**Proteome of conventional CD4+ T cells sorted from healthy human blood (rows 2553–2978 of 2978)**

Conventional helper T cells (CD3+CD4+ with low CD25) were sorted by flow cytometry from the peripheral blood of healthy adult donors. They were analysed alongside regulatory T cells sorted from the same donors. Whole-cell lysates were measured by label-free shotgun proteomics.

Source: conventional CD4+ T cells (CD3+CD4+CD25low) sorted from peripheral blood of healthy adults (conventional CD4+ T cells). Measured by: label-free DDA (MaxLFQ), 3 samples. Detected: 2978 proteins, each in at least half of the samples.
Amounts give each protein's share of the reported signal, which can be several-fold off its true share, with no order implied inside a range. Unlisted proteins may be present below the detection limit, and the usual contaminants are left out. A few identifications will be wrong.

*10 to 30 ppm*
gene,description
ACAD8,"Isobutyryl-CoA dehydrogenase, mitochondrial"
ACSL5,Long-chain-fatty-acid--CoA ligase 5
ADARB1,Double-stranded RNA-specific editase 1
ADNP,Activity-dependent neuroprotector homeobox protein
AGPAT1,1-acyl-sn-glycerol-3-phosphate acyltransferase alpha
AHCYL1,S-adenosylhomocysteine hydrolase-like protein 1
AKAP8,A-kinase anchor protein 8
ALDH1B1,"Aldehyde dehydrogenase X, mitochondrial"
ANK3,Ankyrin-3
AP3S1,AP-3 complex subunit sigma-1
ARF4,ADP-ribosylation factor 4
ARL6IP4,ADP-ribosylation factor-like protein 6-interacting protein 4
ARMC10,Armadillo repeat-containing protein 10
ASPSCR1,Tether containing UBX domain for GLUT4
ATRX,Transcriptional regulator ATRX
BCKDHB,"2-oxoisovalerate dehydrogenase subunit beta, mitochondrial"
BLVRB,Flavin reductase (NADPH)
BRCC3,Lys-63-specific deubiquitinase BRCC36
CARM1,Histone-arginine methyltransferase CARM1
CCDC47,PAT complex subunit CCDC47
CENPC,Centromere protein C
CLASP2,CLIP-associating protein 2
CNP,"2',3'-cyclic-nucleotide 3'-phosphodiesterase"
COQ6,"Ubiquinone biosynthesis monooxygenase COQ6, mitochondrial"
CRTC2,CREB-regulated transcription coactivator 2
CUL1,Cullin-1
CWC22,Pre-mRNA-splicing factor CWC22 homolog
DCAF8,DDB1- and CUL4-associated factor 8
DCTN3,Dynactin subunit 3
DCTPP1,dCTP pyrophosphatase 1
DDX19A,ATP-dependent RNA helicase DDX19A
DDX52,Probable ATP-dependent RNA helicase DDX52
DMAC2L,"ATP synthase subunit s, mitochondrial"
DNAJC11,DnaJ homolog subfamily C member 11
DPP9,Dipeptidyl peptidase 9
DTX3L,E3 ubiquitin-protein ligase DTX3L
EFL1,Elongation factor-like GTPase 1
EPN1,Epsin-1
ERCC5,DNA excision repair protein ERCC-5
EXOSC2,Exosome complex component RRP4
EXOSC5,Exosome complex component RRP46
FAF1,FAS-associated factor 1
FCF1,rRNA-processing protein FCF1 homolog
GGA1,ADP-ribosylation factor-binding protein GGA1
GHITM,Growth hormone-inducible transmembrane protein
GID8,Glucose-induced degradation protein 8 homolog
GLTP,Glycolipid transfer protein
GMEB2,Glucocorticoid modulatory element-binding protein 2
GNAQ,Guanine nucleotide-binding protein G(q) subunit alpha
HARS2,"Histidine--tRNA ligase, mitochondrial"
HS1BP3,HCLS1-binding protein 3
IGKC,Immunoglobulin kappa constant
ISG15,Ubiquitin-like protein ISG15
ITPRIP,"Inositol 1,4,5-trisphosphate receptor-interacting protein"
JAGN1,Protein jagunal homolog 1
LACTB,"Serine beta-lactamase-like protein LACTB, mitochondrial"
LMF2,Lipase maturation factor 2
M6PR,Cation-dependent mannose-6-phosphate receptor
MAPKAPK2,MAP kinase-activated protein kinase 2
MED1,Mediator of RNA polymerase II transcription subunit 1
MEN1,Menin
MRI1,Methylthioribose-1-phosphate isomerase
MRPL24,Large ribosomal subunit protein uL24m
MRPL44,Large ribosomal subunit protein mL44
MRPL48,Large ribosomal subunit protein mL48
MRPS16,Small ribosomal subunit protein bS16m
MTOR,Serine/threonine-protein kinase mTOR
MTX1,Metaxin-1
MX1,Interferon-induced GTP-binding protein Mx1
NAGA,Alpha-N-acetylgalactosaminidase
NOP16,Nucleolar protein 16
NT5C2,Cytosolic purine 5'-nucleotidase
PAIP1,Polyadenylate-binding protein-interacting protein 1
PATL1,Protein PAT1 homolog 1
PBDC1,Protein PBDC1
PDCL3,Phosducin-like protein 3
PDPR,"Pyruvate dehydrogenase phosphatase regulatory subunit, mitochondrial"
PHF1,PHD finger protein 1
PIP4K2B,Phosphatidylinositol 5-phosphate 4-kinase type-2 beta
PLEKHF1,Pleckstrin homology domain-containing family F member 1
PPAN,Suppressor of SWI4 1 homolog
PPOX,Protoporphyrinogen oxidase
PPP1R12C,Protein phosphatase 1 regulatory subunit 12C
PPP2R5E,Serine/threonine-protein phosphatase 2A 56 kDa regulatory subunit epsilon isoform
PRKAB1,5'-AMP-activated protein kinase subunit beta-1
PSMD10,26S proteasome non-ATPase regulatory subunit 10
PTGR3,Prostaglandin reductase 3
RAB11FIP1,Rab11 family-interacting protein 1
RBMXL1,"RNA binding motif protein, X-linked-like-1"
RDH13,Retinol dehydrogenase 13
RFC3,Replication factor C subunit 3
RFX5,DNA-binding protein RFX5
RIOX2,Ribosomal oxygenase 2
RPL7L1,Ribosomal protein uL30-like
RRP8,Ribosomal RNA-processing protein 8
SAR1B,Small COPII coat GTPase SAR1B
SELPLG,P-selectin glycoprotein ligand 1
SMARCA4,SWI/SNF-related matrix-associated actin-dependent regulator of chromatin subfamily A member 4
SNX12,Sorting nexin-12
SP2,Transcription factor Sp2
SVIL,Supervillin
TAF4,Transcription initiation factor TFIID subunit 4
TAF6,Transcription initiation factor TFIID subunit 6
TBC1D1,TBC1 domain family member 1
TCAF2,TRPM8 channel-associated factor 2
TDP1,Tyrosyl-DNA phosphodiesterase 1
THAP11,THAP domain-containing protein 11
THOC3,THO complex subunit 3
TMEM63A,Mechanosensitive cation channel TMEM63A
TNPO2,Transportin-2
TSR1,Pre-rRNA-processing protein TSR1 homolog
TWF1,Twinfilin-1
UTP20,Small subunit processome component 20 homolog
VPS35L,VPS35 endosomal protein-sorting factor-like
WASHC4,WASH complex subunit 4
WDR74,WD repeat-containing protein 74
ZFP91,E3 ubiquitin-protein ligase ZFP91
ZRANB2,Zinc finger Ran-binding domain-containing protein 2
ZZEF1,Zinc finger ZZ-type and EF-hand domain-containing protein 1

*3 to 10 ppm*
gene_name,protein_name
AAAS,Aladin
AAMP,Angio-associated migratory cell protein
AAR2,Protein AAR2 homolog
AATF,Protein AATF
ABCB7,"Iron-sulfur clusters transporter ABCB7, mitochondrial"
ABCD3,ATP-binding cassette sub-family D member 3
ABR,Active breakpoint cluster region-related protein
AGPS,"Alkyldihydroxyacetonephosphate synthase, peroxisomal"
AIDA,"Axin interactor, dorsalization-associated protein"
AK5,Adenylate kinase isoenzyme 5
AKNA,Microtubule organization protein AKNA
AMY2B/AMY2A,Alpha-amylase 2B
ANAPC7,Anaphase-promoting complex subunit 7
ARFGAP1,ADP-ribosylation factor GTPase-activating protein 1
ARIH1,E3 ubiquitin-protein ligase ARIH1
ARL8B,ADP-ribosylation factor-like protein 8B
ARMT1,Damage-control phosphatase ARMT1
ARPC1A,Actin-related protein 2/3 complex subunit 1A
ASCC3,Activating signal cointegrator 1 complex subunit 3
ATAD1,Outer mitochondrial transmembrane helix translocase
ATE1,Arginyl-tRNA--protein transferase 1
ATG16L1,Autophagy-related protein 16-1
ATP6V1C1,V-type proton ATPase subunit C 1
ATXN3,Ataxin-3
BAG1,BAG family molecular chaperone regulator 1
BAG2,BAG family molecular chaperone regulator 2
BAG3,BAG family molecular chaperone regulator 3
BCL10,B-cell lymphoma/leukemia 10
BCL9L,B-cell CLL/lymphoma 9-like protein
BCS1L,Mitochondrial chaperone BCS1
BLOC1S2,Biogenesis of lysosome-related organelles complex 1 subunit 2
BLOC1S4,Biogenesis of lysosome-related organelles complex 1 subunit 4
BORCS6,BLOC-1-related complex subunit 6
BRI3BP,BRI3-binding protein
BZW2,eIF5-mimic protein 1
C19orf25,UPF0449 protein C19orf25
CACTIN,Splicing factor Cactin
CARS2,"Probable cysteine--tRNA ligase, mitochondrial"
CCDC137,Coiled-coil domain-containing protein 137
CCDC6,Coiled-coil domain-containing protein 6
CCDC9,Coiled-coil domain-containing protein 9
CCDC93,Coiled-coil domain-containing protein 93
CCM2,Cerebral cavernous malformations 2 protein
CCZ1/CCZ1B,Vacuolar fusion protein CCZ1 homolog
CD81,CD81 antigen
CDK7,Cyclin-dependent kinase 7
CEBPZ,CCAAT/enhancer-binding protein zeta
CEP250,Centrosome-associated protein CEP250
CLEC3B,Tetranectin
CNST,Consortin
COMMD1,COMM domain-containing protein 1
COMMD8,COMM domain-containing protein 8
COPG2,Coatomer subunit gamma-2
COQ9,"Ubiquinone biosynthesis protein COQ9, mitochondrial"
CPT1A,"Carnitine O-palmitoyltransferase 1, liver isoform"
CTSA,Lysosomal protective protein
CUL4A,Cullin-4A
CUSTOS,Protein CUSTOS
DCAF7,DDB1- and CUL4-associated factor 7
DCAKD,Dephospho-CoA kinase domain-containing protein
DCUN1D1,DCN1-like protein 1
DDX20,Probable ATP-dependent RNA helicase DDX20
DDX31,ATP-dependent DNA helicase DDX31
DDX56,Probable ATP-dependent RNA helicase DDX56
DENND4B,DENN domain-containing protein 4B
DFFB,DNA fragmentation factor subunit beta
DNAJC2,DnaJ homolog subfamily C member 2
DNM3,Dynamin-3
DNTTIP1,Deoxynucleotidyltransferase terminal-interacting protein 1
DOLPP1,Dolichyldiphosphatase 1
DPM3,Dolichol-phosphate mannosyltransferase subunit 3
DYRK1A,Dual specificity tyrosine-phosphorylation-regulated kinase 1A
EEIG1,Early estrogen-induced gene 1 protein
EHMT2,Histone-lysine N-methyltransferase EHMT2
EIF2B3,Translation initiation factor eIF2B subunit gamma
EIF4E3,Eukaryotic translation initiation factor 4E type 3
EPB41L2,Band 4.1-like protein 2
ETS1,Protein C-ets-1
EXOC1,Exocyst complex component 1
EXOC2,Exocyst complex component 2
EXOC4,Exocyst complex component 4
EXOSC9,Exosome complex component RRP45
F8A1,40-kDa huntingtin-associated protein
FAHD2A/FAHD2B,"Oxaloacetate tautomerase FAHD2A, mitochondrial"
FAM120B,Constitutive coactivator of peroxisome proliferator-activated receptor gamma
FCSK,L-fucose kinase
FUNDC2,FUN14 domain-containing protein 2
GCA,Grancalcin
GCLC,Glutamate--cysteine ligase catalytic subunit
GEMIN5,Gem-associated protein 5
GLMN,Glomulin
GNPNAT1,Glucosamine 6-phosphate N-acetyltransferase
GPR89B/GPR89A,Golgi pH regulator B
GRSF1,G-rich sequence factor 1
GSKIP,GSK3B-interacting protein
GTF2E1,General transcription factor IIE subunit 1
GTF3C2,General transcription factor 3C polypeptide 2
GTF3C4,General transcription factor 3C polypeptide 4
GTPBP3,"5-taurinomethyluridine-[tRNA] synthase subunit GTPB3, mitochondrial"
HMBS,Porphobilinogen deaminase
HMCES,Abasic site processing protein HMCES
HSF1,Heat shock factor protein 1
HTT,Huntingtin
IDE,Insulin-degrading enzyme
INTS11,Integrator complex subunit 11
INTS13,Integrator complex subunit 13
INTS14,Integrator complex subunit 14
IRF2,Interferon regulatory factor 2
ITPR3,"Inositol 1,4,5-trisphosphate-gated calcium channel ITPR3"
KMT2A,Histone-lysine N-methyltransferase 2A
KMT2B,Histone-lysine N-methyltransferase 2B
KYAT3,Kynurenine--oxoglutarate transaminase 3
LAGE3,EKC/KEOPS complex subunit LAGE3
LANCL2,LanC-like protein 2
LARS2,"Leucine--tRNA ligase, mitochondrial"
LCMT1,Leucine carboxyl methyltransferase 1
LGALS3,Galectin-3
LIX1L,LIX1-like protein
LRCH3,DISP complex protein LRCH3
LY9,T-lymphocyte surface antigen Ly-9
MALT1,Mucosa-associated lymphoid tissue lymphoma translocation protein 1
MAST3,Microtubule-associated serine/threonine-protein kinase 3
MBD3,Methyl-CpG-binding domain protein 3
MBOAT7,Membrane-bound acylglycerophosphatidylinositol O-acyltransferase MBOAT7
MCM4,DNA replication licensing factor MCM4
MCM6,DNA replication licensing factor MCM6
MED24,Mediator of RNA polymerase II transcription subunit 24
MEPCE,7SK snRNA methylphosphate capping enzyme
METTL1,tRNA (guanine-N(7)-)-methyltransferase
METTL16,RNA N(6)-adenosine-methyltransferase METTL16
MINDY1,Ubiquitin carboxyl-terminal hydrolase MINDY-1
MLEC,Malectin
MLKL,Mixed lineage kinase domain-like protein
MMAA,"Methylmalonic aciduria type A protein, mitochondrial"
MOCS3,Adenylyltransferase and sulfurtransferase MOCS3
MPHOSPH10,U3 small nucleolar ribonucleoprotein protein MPP10
MROH1,Maestro heat-like repeat-containing protein family member 1
MRPL14,Large ribosomal subunit protein uL14m
MRPL54,Large ribosomal subunit protein mL54
MRPS2,Small ribosomal subunit protein uS2m
MRPS21,Small ribosomal subunit protein bS21m
MRPS27,Small ribosomal subunit protein mS27
MRPS31,Small ribosomal subunit protein mS31
MSI2,RNA-binding protein Musashi homolog 2
MT-ND4,NADH-ubiquinone oxidoreductase chain 4
MTFR1L,Mitochondrial fission regulator 1-like
NAA25,"N-alpha-acetyltransferase 25, NatB auxiliary subunit"
NCK2,Cytoplasmic protein NCK2
NFATC2IP,NFATC2-interacting protein
NFS1,Cysteine desulfurase
NFYB,Nuclear transcription factor Y subunit beta
NISCH,Nischarin
NKTR,NK-tumor recognition protein
NLE1,Notchless protein homolog 1
NOP14,Nucleolar protein 14
NPM3,Nucleoplasmin-3
NR2C2,Nuclear receptor subfamily 2 group C member 2
NR3C1,Glucocorticoid receptor
NTMT1,N-terminal Xaa-Pro-Lys N-methyltransferase 1
NUBP1,Cytosolic Fe-S cluster assembly factor NUBP1
NUCB2,Nucleobindin-2
NUDT16,U8 snoRNA-decapping enzyme
NUDT2,Bis(5'-nucleosyl)-tetraphosphatase [asymmetrical]
NUP188,Nucleoporin NUP188
NUP85,Nuclear pore complex protein Nup85
ORC2,Origin recognition complex subunit 2
ORC3,Origin recognition complex subunit 3
OVCA2,Esterase OVCA2
OXSM,"3-oxoacyl-[acyl-carrier-protein] synthase, mitochondrial"
PAPOLA,Poly(A) polymerase alpha
PARN,Poly(A)-specific ribonuclease PARN
PARP14,Protein mono-ADP-ribosyltransferase PARP14
PCBD2,Pterin-4-alpha-carbinolamine dehydratase 2
PCCB,"Propionyl-CoA carboxylase beta chain, mitochondrial"
PCYT2,Ethanolamine-phosphate cytidylyltransferase
PDPK1/PDPK2P,3-phosphoinositide-dependent protein kinase 1
PFKM,"ATP-dependent 6-phosphofructokinase, muscle type"
PFN2,Profilin-2
PHAX,Phosphorylated adapter RNA export protein
PHF8,Histone lysine demethylase PHF8
PIGT,GPI-anchor transamidase component PIGT
PIK3CG,"Phosphatidylinositol 4,5-bisphosphate 3-kinase catalytic subunit gamma isoform"
PLCL1,Inactive phospholipase C-like protein 1
PNPLA6,Patatin-like phospholipase domain-containing protein 6
POGLUT3,Protein O-glucosyltransferase 3
POGZ,Pogo transposable element with ZNF domain
POLDIP2,Polymerase delta-interacting protein 2
POLR2G,DNA-directed RNA polymerase II subunit RPB7
POLR3A,DNA-directed RNA polymerase III subunit RPC1
PPIL2,RING-type E3 ubiquitin-protein ligase PPIL2
PRCC,Proline-rich protein PRCC
PRKAR1B,cAMP-dependent protein kinase type I-beta regulatory subunit
PSMB6,Proteasome subunit beta type-6
PTPN18,Tyrosine-protein phosphatase non-receptor type 18
PTPRE,Receptor-type tyrosine-protein phosphatase epsilon
PTRH2,"Peptidyl-tRNA hydrolase 2, mitochondrial"
PUM2,Pumilio homolog 2
RABGGTA,Geranylgeranyl transferase type-2 subunit alpha
RALGAPB,Ral GTPase-activating protein subunit beta
RAP1GAP2,Rap1 GTPase-activating protein 2
RAPGEF1,Rap guanine nucleotide exchange factor 1
RAPGEF6,Rap guanine nucleotide exchange factor 6
RBM19,Probable RNA-binding protein 19
RBM7,RNA-binding protein 7
RETREG3,Reticulophagy regulator 3
RFC2,Replication factor C subunit 2
RHOT2,Mitochondrial Rho GTPase 2
RIF1,Telomere-associated protein RIF1
RPTOR,Regulatory-associated protein of mTOR
RPUSD2,Pseudouridylate synthase RPUSD2
RRAS,Ras-related protein R-Ras
RRM1,Ribonucleoside-diphosphate reductase large subunit
RRP15,RRP15-like protein
RSF1,Remodeling and spacing factor 1
RTF1,RNA polymerase-associated protein RTF1 homolog
RTF2,Replication termination factor 2
RUSF1,RUS family member 1
SCAF8,SR-related and CTD-associated factor 8
SCAMP1,Secretory carrier-associated membrane protein 1
SCOC,Short coiled-coil protein
SCRIB,Protein scribble homolog
SELENOO,"Protein adenylyltransferase SelO, mitochondrial"
SEMA4D,Semaphorin-4D
SENP3,Sentrin-specific protease 3
SETD1A,Histone-lysine N-methyltransferase SETD1A
SETD3,Actin-histidine N-methyltransferase
SFSWAP,"Splicing factor, suppressor of white-apricot homolog"
SGPL1,Sphingosine-1-phosphate lyase 1
SHFL,Shiftless antiviral inhibitor of ribosomal frameshifting protein
SHMT1,"Serine hydroxymethyltransferase, cytosolic"
SIGIRR,Single Ig IL-1-related receptor
SIRT5,"NAD-dependent protein deacylase sirtuin-5, mitochondrial"
SLU7,Pre-mRNA-splicing factor SLU7
SMC6,Structural maintenance of chromosomes protein 6
SMG9,Nonsense-mediated mRNA decay factor SMG9
SMN1,Survival motor neuron protein
SNIP1,Smad nuclear-interacting protein 1
SNRNP27,U4/U6.U5 small nuclear ribonucleoprotein 27 kDa protein
SORD,Sorbitol dehydrogenase
SORL1,Sortilin-related receptor
SP1,Transcription factor Sp1
SP140,Nuclear body protein SP140
SPAG9,C-Jun-amino-terminal kinase-interacting protein 4
SPG7,Mitochondrial inner membrane m-AAA protease component paraplegin
SQSTM1,Sequestosome-1
SREK1,Splicing regulatory glutamine/lysine-rich protein 1
STAMBP,STAM-binding protein
STAT4,Signal transducer and activator of transcription 4
STOM,Stomatin
STRN4,Striatin-4
STUB1,E3 ubiquitin-protein ligase CHIP
STX8,Syntaxin-8
SYNRG,Synergin gamma
TACC1,Transforming acidic coiled-coil-containing protein 1
TAF1/TAF1L,Transcription initiation factor TFIID subunit 1
TAF7,Transcription initiation factor TFIID subunit 7
TANGO2,Transport and Golgi organization protein 2 homolog
TBCE,Tubulin-specific chaperone E
TBK1,Serine/threonine-protein kinase TBK1
TFIP11,Tuftelin-interacting protein 11
TGFBRAP1,Transforming growth factor-beta receptor-associated protein 1
TIGAR,"Fructose-2,6-bisphosphatase TIGAR"
TMA16,Translation machinery-associated protein 16
TMEM126A,Transmembrane protein 126A
TMPPE,Transmembrane protein with metallophosphoesterase domain
TMX2,Thioredoxin-related transmembrane protein 2
TOE1,Target of EGR1 protein 1
TOMM34,Mitochondrial import receptor subunit TOM34
TRABD,TraB domain-containing protein
TRAFD1,TRAF-type zinc finger domain-containing protein 1
TRAPPC1,Trafficking protein particle complex subunit 1
TRAPPC6B,Trafficking protein particle complex subunit 6B
TSPAN14,Tetraspanin-14
TTC4,Tetratricopeptide repeat protein 4
TUBGCP3,Gamma-tubulin complex component 3
TUT1,Speckle targeted PIP5K1A-regulated poly(A) polymerase
UBE3A,Ubiquitin-protein ligase E3A
UBL4A,Ubiquitin-like protein 4A
UBR5,E3 ubiquitin-protein ligase UBR5
UNC119B/UNC119,Protein unc-119 homolog B
UTP15,U3 small nucleolar RNA-associated protein 15 homolog
UTP23,rRNA-processing protein UTP23 homolog
VAMP3,Vesicle-associated membrane protein 3
VNN1,Pantetheinase
VPS26C,Vacuolar protein sorting-associated protein 26C
VPS37B,Vacuolar protein sorting-associated protein 37B
VRK3,Serine/threonine-protein kinase VRK3
VWA8,von Willebrand factor A domain-containing protein 8
WAC,WW domain-containing adapter protein with coiled-coil
WASH3P/WASH2P/WASHC1,Putative WAS protein family homolog 3
WDR89,WD repeat-containing protein 89
WDR91,WD repeat-containing protein 91
XPO4,Exportin-4
XPO5,Exportin-5
YTHDF2,YTH domain-containing family protein 2
YY1,Transcriptional repressor protein YY1
ZC3HC1,Zinc finger C3HC-type protein 1
ZNF143,Zinc finger protein 143
ZNF326,DBIRD complex subunit ZNF326

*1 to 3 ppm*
gene,description
CDK12,Cyclin-dependent kinase 12
DUS3L,tRNA-dihydrouridine(47) synthase [NAD(P)(+)]-like
FXR2,RNA-binding protein FXR2
PDHX,"Pyruvate dehydrogenase protein X component, mitochondrial"
PPIG,Peptidyl-prolyl cis-trans isomerase G
PPIP5K2,Inositol hexakisphosphate and diphosphoinositol-pentakisphosphate kinase 2
PPTC7,Protein phosphatase PTC7 homolog
TRMT1L,tRNA (guanine(27)-N(2))-dimethyltransferase